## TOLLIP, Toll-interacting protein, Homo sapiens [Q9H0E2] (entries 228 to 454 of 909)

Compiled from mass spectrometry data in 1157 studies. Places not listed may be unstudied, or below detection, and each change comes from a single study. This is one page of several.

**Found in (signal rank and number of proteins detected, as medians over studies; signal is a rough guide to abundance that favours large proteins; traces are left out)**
• MAST109 cells [rank 2300 of 8700 (1 study)]
• Purkinje cells [rank 1400 of 3400 (1 study)]
• Huh7 cells [rank 2100 of 7400 (9 studies, middle half 2000 to 3400)]
• THP-1 macrophages [rank 1700 of 4800 (9 studies, middle half 1500 to 2300)]
• neural progenitor cells [rank 2000 of 6500 (4 studies, 1500 to 2600)]
• double-positive cells [rank 1900 of 5800 (1 study)]
• HUVEC [rank 2000 of 6500 (5 studies, 610 to 2600)]
• enteroids [rank 1900 of 6300 (1 study)]
• breast [rank 1200 of 2300 (6 studies, 620 to 2800)]
• astrocytes (Homo sapiens with Human immunodeficiency virus 1 with Severe acute respiratory syndrome coronavirus 2) [rank 1800 of 5600 (1 study)]
• small airway [rank 1300 of 2600 (1 study)]
• tonsil [rank 1700 of 5000 (1 study)]
• bone marrow mesenchymal progenitor cells [rank 1400 of 3500 (1 study)]
• HK-2 cells [rank 1700 of 4600 (2 studies, 1200 to 2100)]
• HMC3 cells [rank 2200 of 8100 (2 studies, 1700 to 2800)]
• epithelium overlying fibroblastic foci [rank 1200 of 2500 (1 study)]
• gingiva [rank 930 of 1400 (1 study)]
• endothelial colony forming cells [rank 2300 of 8300 (1 study)]
• carotid atherosclerotic plaque [rank 1400 of 3000 (2 studies, 1100 to 1600)]
• intermediate monocytes [rank 1600 of 4100 (1 study)]
• brown adipocytes [rank 1400 of 3100 (1 study)]
• urine [rank 1200 of 2200 (3 studies, 600 to 1600)]
• TT cells [rank 2200 of 8100 (1 study)]
• cardiac organoids [rank 1800 of 5200 (2 studies, 1400 to 2200)]
• neurons [rank 1900 of 5800 (1 study)]
• granulosa cells [rank 1700 of 4600 (3 studies, 1500 to 2200)]
• pancreatic tumor [rank 2300 of 8200 (2 studies, 1300 to 3200)]
• alveolar type 2 epithelial cells [rank 1300 of 2600 (1 study)]
• iris [rank 1300 of 2800 (1 study)]
• peripheral blood mononuclear cells [rank 2000 of 6100 (4 studies, 1300 to 2200)]
• mature scar [rank 950 of 1400 (1 study)]
• blood serum [rank 920 of 1300 (1 study)]
• SaOS-2 cells [rank 2100 of 7000 (1 study)]
• HT-29 cells [rank 2200 of 7500 (5 studies, 1700 to 2800)]
• skeletal muscle [rank 1200 of 2400 (13 studies, middle half 980 to 1400)]
• A549 cells (Homo sapiens with Influenza A virus) [rank 2400 of 8600 (3 studies, 2200 to 4200)]
• myotubes [rank 1300 of 2500 (3 studies, 1200 to 2900)]
• SK-N-BE(2) cells [rank 2100 of 6800 (2 studies, 1100 to 3100)]
• cholangiocytes [rank 2200 of 7500 (1 study)]
• A549-hACE2 cells (Homo sapiens with Severe acute respiratory syndrome coronavirus 2) [rank 2100 of 6700 (1 study)]
• dermis [rank 1300 of 2500 (2 studies, 1200 to 1400)]
• hepatic stellate cells [rank 2100 of 6400 (1 study)]
• KCNR cells [rank 2400 of 8700 (1 study)]
• A549-hACE2 cells [rank 2100 of 6700 (1 study)]
• kidney tubules [rank 1800 of 5000 (1 study)]
• right atrium [rank 1900 of 5200 (2 studies, 1800 to 1900)]
• interventricular septum [rank 1900 of 5400 (1 study)]
• OV81.2 cells [rank 2200 of 7200 (1 study)]
• BT-474 cells [rank 2000 of 5800 (4 studies, 1400 to 2900)]
• visceral adipose tissue [rank 1200 of 1900 (2 studies, 1000 to 1300)]
• ocular surface [rank 1100 of 1600 (1 study)]
• LP-1 cells [rank 2400 of 8100 (1 study)]
• H4 cells [rank 1900 of 5100 (1 study)]
• QBI-293 cells [rank 2200 of 7000 (1 study)]
• B cells [rank 1900 of 4900 (2 studies, 300 to 3400)]
• pericytes (Homo sapiens with Severe acute respiratory syndrome coronavirus 2) [rank 2100 of 6500 (1 study)]
• blood platelets [rank 1400 of 2600 (4 studies, 1200 to 2100)]
• bile [rank 1200 of 2000 (2 studies, 1100 to 1300)]
• lung alveoli [rank 1100 of 1700 (1 study)]
• bone marrow [rank 1700 of 3800 (2 studies, 1100 to 2200)]
• iPSC-derived midbrain progenitor cells [rank 2200 of 6700 (1 study)]
• medulla oblongata [rank 1400 of 2900 (1 study)]
• kidney cortex [rank 1800 of 4600 (2 studies, 1600 to 2100)]
• hepatocyte-like cells [rank 1500 of 3300 (1 study)]
• cortical organoids [rank 1900 of 4900 (4 studies, 1800 to 2000)]
• left atrium [rank 2000 of 5300 (1 study)]
• mitral valve [rank 1500 of 3000 (1 study)]
• spleen [rank 1500 of 3200 (1 study)]
• pericytes (Homo sapiens with Human immunodeficiency virus 1 with Severe acute respiratory syndrome coronavirus 2) [rank 2200 of 6500 (1 study)]
• WM239A cells [rank 2300 of 7200 (1 study)]
• podocytes [rank 1300 of 2400 (1 study)]
• colon [rank 1800 of 4400 (6 studies, 1300 to 2400)]
• osteoblasts [rank 2300 of 7100 (1 study)]
• brainstem [rank 1700 of 4000 (1 study)]
• A549-ACE2 cells (Homo sapiens with Severe acute respiratory syndrome-related coronavirus) [rank 2100 of 5700 (1 study)]
• hepatocyte spheroids [rank 1600 of 3200 (3 studies, 690 to 1900)]
• iPSC-derived retinal pigment epithelium [rank 2400 of 7600 (1 study)]
• oocytes [rank 1200 of 1900 (1 study)]
• colorectal tumor [rank 2200 of 6100 (3 studies, 1200 to 2700)]
• low-grade serous ovarian carcinoma cell lines [rank 2000 of 5500 (1 study)]
• Merkel cell carcinoma xenograft tumor (Homo sapiens with Mus musculus) [rank 2900 of 11000 (1 study)]
• Flp-In 293 cells [rank 2400 of 7700 (1 study)]
• dental pulp stem cells [rank 1800 of 4400 (1 study)]
• AGS cells [rank 2000 of 5300 (3 studies, 1900 to 2300)]
• left ventricle myocardium [rank 1500 of 2700 (2 studies, 1100 to 1800)]
• thoracic aorta [rank 2300 of 6800 (1 study)]
• bronchial epithelial cells [rank 1700 of 3700 (3 studies, 620 to 1900)]
• Mast97 cells [rank 2600 of 8700 (1 study)]
• colon organoids [rank 2000 of 5400 (2 studies, 1900 to 2200)]
• RCC4 cells [rank 2200 of 6300 (1 study)]
• lung [rank 1800 of 4000 (8 studies, middle half 1600 to 1900)]
• teratoma [rank 1600 of 3400 (1 study)]
• MCF10A cells [rank 2200 of 6000 (8 studies, middle half 1700 to 2500)]
• bone marrow stromal cells [rank 1500 of 2800 (2 studies, 710 to 2300)]
• chronic lymphocytic leukemia cells [rank 1700 of 3800 (3 studies, 1100 to 2200)]
• LS1034 cells [rank 2500 of 7900 (1 study)]
• ReN-derived astrocytes [rank 1400 of 2300 (1 study)]
• SNU-387 cells [rank 2200 of 6300 (2 studies, 1500 to 3000)]
• UPMD2 cells [rank 1600 of 3200 (1 study)]
• pancreatic duct-like organoids [rank 2000 of 5200 (2 studies, 1800 to 2200)]
• cancer-associated fibroblasts [rank 2300 of 6700 (2 studies, 1800 to 2900)]
• transplanted colon organoids [rank 1900 of 4700 (1 study)]
• EBC-1 cells [rank 2000 of 5000 (2 studies, 1800 to 2200)]
• amniotic fluid cells [rank 1300 of 2200 (2 studies, 1000 to 1700)]
• SW1463 cells [rank 2600 of 8600 (1 study)]
• cortical neurons [rank 1300 of 2200 (1 study)]
• honeycomb cyst airway [rank 1700 of 3500 (1 study)]
• ABC-1 cells [rank 1700 of 3300 (1 study)]
• stem cell-derived islets [rank 2000 of 4700 (1 study)]
• WaGa cells (Homo sapiens with Merkel cell polyomavirus) [rank 1900 of 4200 (1 study)]
• EGI-1 cells [rank 2200 of 5800 (1 study)]
• placenta barrier model [rank 2400 of 7000 (1 study)]
• Huh-7 Lunet cells [rank 1500 of 2700 (1 study)]
• SW620 cells [rank 2400 of 6700 (4 studies, 1500 to 2700)]
• 3D bone model [rank 1700 of 3300 (1 study)]
• Calu-3 cells [rank 2500 of 7400 (2 studies, 1400 to 3500)]
• skeletal muscle myotubes [rank 1700 of 3400 (2 studies, 1600 to 1800)]
• iPSC-derived cardiomyocytes [rank 2400 of 6500 (3 studies, 1600 to 3200)]
• NCH82 cells [rank 1500 of 2600 (1 study)]
• kidney tubular epithelial cells [rank 2800 of 9200 (1 study)]
• HGEK-16 gingival keratinocytes (Homo sapiens with Aggregatibacter actinomycetemcomitans) [rank 1700 of 3300 (1 study)]
• MEL202 R625G-DEG cells [rank 2600 of 7900 (1 study)]
• OV231 cells [rank 2500 of 7200 (1 study)]
• dermal microvascular endothelial cells [rank 2400 of 6700 (2 studies, 1900 to 2900)]
• skin mast cells [rank 1600 of 2900 (1 study)]
• WI-38 cells [rank 1500 of 2500 (1 study)]
• muscle-tendon tissue [rank 1600 of 3000 (1 study)]
• ovarian tumor [rank 2500 of 7300 (3 studies, 2500 to 3200)]
• A549 cells (Homo sapiens with Influenza B virus) [rank 2200 of 5300 (1 study)]
• HepG2 cells [rank 2300 of 6200 (19 studies, middle half 1900 to 2800)]
• SK-MEL-239 cells [rank 2000 of 4700 (1 study)]
• pancreatic cancer cell lines [rank 1800 of 3500 (1 study)]
• HBEC3-KT cells [rank 2000 of 4600 (1 study)]
• myospheres [rank 1500 of 2500 (1 study)]
• PC-3 cells [rank 2400 of 6600 (8 studies, middle half 2300 to 3100)]
• cancer cell lines [rank 2400 of 6600 (1 study)]
• ARPE-19 cells [rank 2500 of 6600 (2 studies, 2000 to 2900)]
• kidney tubulointerstitium [rank 2500 of 6800 (1 study)]
• HMEC-1 cells [rank 1800 of 3300 (1 study)]
• exocrine pancreas parenchyma [rank 1500 of 2500 (1 study)]
• Tig120 fibroblasts [rank 1800 of 3500 (1 study)]
• brain microvascular endothelial cells [rank 2100 of 4900 (5 studies, 1600 to 2500)]
• tear fluid [rank 1700 of 3000 (5 studies, 1100 to 1900)]
• HPAC cells [rank 2400 of 6100 (1 study)]
• HFF-1 cells [rank 2100 of 4700 (4 studies, 1500 to 2600)]
• mobilized peripheral blood CD34+ cells [rank 2800 of 8300 (1 study)]
• A-498 cells [rank 2200 of 5300 (2 studies, 2000 to 2500)]
• Hs 578T cells [rank 2300 of 5600 (2 studies, 2100 to 2500)]
• Calu-3 cells (Homo sapiens with Severe acute respiratory syndrome coronavirus 2) [rank 2700 of 7400 (4 studies, 1500 to 3400)]
• A549 cells (Homo sapiens with Simian adenovirus Y25 with Severe acute respiratory syndrome coronavirus 2) [rank 2500 of 6400 (1 study)]
• A549 cells (Homo sapiens with Severe acute respiratory syndrome coronavirus 2) [rank 2000 of 4100 (4 studies, 1700 to 2200)]
• hepatic progenitor cells [rank 1800 of 3400 (1 study)]
• A549 cells [rank 2500 of 6400 (25 studies, middle half 2100 to 3100)]
• SK-HEP-1 cells [rank 1900 of 3600 (1 study)]
• hTERT RPE-1 cells [rank 2600 of 7100 (3 studies, 2600 to 2900)]
• BT40 cells [rank 2100 of 4600 (1 study)]
• RPTEC/TERT1 cells [rank 2000 of 4000 (1 study)]
• HCC1937 cells [rank 2000 of 4100 (1 study)]
• lentoid bodies [rank 2900 of 8700 (1 study)]
• HGEK-16 gingival keratinocytes (Homo sapiens with Aggregatibacter aphrophilus) [rank 1800 of 3300 (1 study)]
• PeTa cells [rank 1900 of 3700 (1 study)]
• UPMM2 cells [rank 1700 of 3000 (1 study)]
• myocardium [rank 1700 of 2800 (1 study)]
• umbilical vein endothelial cells [rank 2400 of 5900 (3 studies, 1500 to 3000)]
• dermal lymphatic endothelial cells [rank 2100 of 4600 (1 study)]
• MDA-MB-231 cells [rank 2200 of 5000 (28 studies, middle half 2000 to 2700)]
• low-density neutrophils [rank 1800 of 3200 (1 study)]
• LS174T cells [rank 2200 of 4700 (2 studies, 2000 to 2400)]
• UMRC-2 cells [rank 1600 of 2400 (1 study)]
• KGN cells [rank 2000 of 4100 (3 studies, 1100 to 2200)]
• lymphoma cell lines [rank 3000 of 9100 (1 study)]
• HFFF-TERT fibroblasts (Homo sapiens with Human betaherpesvirus 5) [rank 2700 of 7000 (2 studies, 2600 to 2700)]
• THP-1 cells [rank 2300 of 5200 (12 studies, middle half 1600 to 3400)]
• SK-MEL-28 cells [rank 3300 of 11000 (1 study)]
• MM.1S cells [rank 2400 of 5600 (8 studies, middle half 2000 to 2600)]
• adipose tissue mast cells [rank 1800 of 3000 (1 study)]
• HPAF-II cells [rank 1900 of 3400 (2 studies, 1200 to 2600)]
• ventricular zone [rank 1600 of 2600 (1 study)]
• LNCaP AI cells [rank 2700 of 6700 (1 study)]
• U251 cells [rank 2400 of 5400 (3 studies, 1700 to 4000)]
• luminal progenitor cells [rank 2500 of 5800 (1 study)]
• GP2d cells [rank 2600 of 6200 (1 study)]
• AML blasts [rank 2500 of 5800 (2 studies, 2000 to 2900)]
• keratinocytes [rank 2100 of 4100 (6 studies, 1100 to 2800)]
• pancreatic tumor epithelium [rank 1800 of 3200 (1 study)]
• tumor [rank 2600 of 6200 (1 study)]
• cardiac microtissue [rank 1900 of 3300 (1 study)]
• SU.86.86 cells [rank 2900 of 7900 (1 study)]
• peripheral blood leukocytes [rank 2100 of 4100 (1 study)]
• RERF-LC-KJ cells [rank 1900 of 3300 (1 study)]
• THP-1 cells (Homo sapiens with Mycobacterium marinum) [rank 1800 of 3100 (1 study)]
• MCF7-TR cells [rank 1800 of 3100 (1 study)]
• A431 cells [rank 2900 of 7900 (3 studies, 2100 to 5200)]
• iPSC-derived neural cells [rank 3000 of 8300 (1 study)]
• coronary artery smooth muscle cells [rank 2000 of 3800 (1 study)]
• fibroblastic foci [rank 1700 of 2700 (1 study)]
• RPE1 cells [rank 2000 of 3800 (4 studies, 1400 to 3200)]
• sperm [rank 2100 of 4000 (7 studies, 760 to 2400)]
• OVCAR-3 cells [rank 3100 of 8700 (2 studies, 2800 to 3400)]
• T24 cells [rank 2200 of 4400 (4 studies, 280 to 3300)]
• HEK293T cells [rank 2600 of 6200 (31 studies, middle half 2200 to 3400)]
• fibroblasts [rank 2700 of 6800 (5 studies, 1500 to 4200)]
• HFFF-TERT fibroblasts [rank 2800 of 6900 (2 studies, 2600 to 2900)]
• CD4+CCR6+ T cells [rank 2400 of 5000 (1 study)]
• thrombus [rank 1600 of 2300 (1 study)]
• 1321N1 cells [rank 3500 of 11000 (1 study)]
• SW480 cells [rank 2800 of 6900 (7 studies, 1500 to 3200)]
• HGEK-16 gingival keratinocytes [rank 1900 of 3100 (1 study)]
• Patu-T cells [rank 1800 of 2800 (1 study)]
• regulatory T cells [rank 1900 of 3100 (1 study)]
• pancreatic cancer cells [rank 2800 of 7000 (2 studies, 2800 to 2900)]
• BT-549 cells [rank 2600 of 5900 (4 studies, 1800 to 3600)]
• HCT-15 cells [rank 2600 of 5900 (2 studies, 1500 to 3700)]
• HPDE cells [rank 1700 of 2500 (1 study)]
• hippocampal graft (Homo sapiens with Mus musculus) [rank 3000 of 7600 (1 study)]
• brainstem organoids [rank 1900 of 3000 (1 study)]
• lung tumor [rank 2300 of 4700 (5 studies, 1700 to 2900)]
• pancreatic stellate cells [rank 2200 of 4200 (1 study)]
• hematopoietic stem cells [rank 2000 of 3500 (1 study)]
• DAOY cells [rank 2600 of 5900 (2 studies, 2000 to 3300)]
• NCI-H23 cells [rank 2700 of 6100 (2 studies, 1900 to 3500)]
• patient-derived glioblastoma cells [rank 2200 of 4100 (1 study)]
• olfactory mucosa [rank 2000 of 3300 (1 study)]
• conventional CD4+ T cells [rank 1900 of 3000 (1 study)]
• urothelial tumor cells [rank 2100 of 3700 (1 study)]
• HFFF-TERT fibroblasts (Homo sapiens with Vaccinia virus) [rank 2900 of 6900 (2 studies, 2700 to 3100)]
• mesenchymal stem cells [rank 2400 of 4800 (4 studies, 1200 to 3600)]